UL150A (Uncharacterized protein UL150A), Human cytomegalovirus [F7V998]

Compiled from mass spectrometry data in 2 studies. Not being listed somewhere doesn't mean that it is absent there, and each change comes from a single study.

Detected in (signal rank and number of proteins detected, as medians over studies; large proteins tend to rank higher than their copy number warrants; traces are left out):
HFFF2 cells (Homo sapiens with Human betaherpesvirus 5)	no. 2600 of 6800 (1 study)
fibroblasts (Homo sapiens with Human betaherpesvirus 5)	no. 3000 of 6900 (1 study)
HFFF-TERT fibroblasts (Homo sapiens with Human betaherpesvirus 5)	no. 3200 of 7800 (1 study)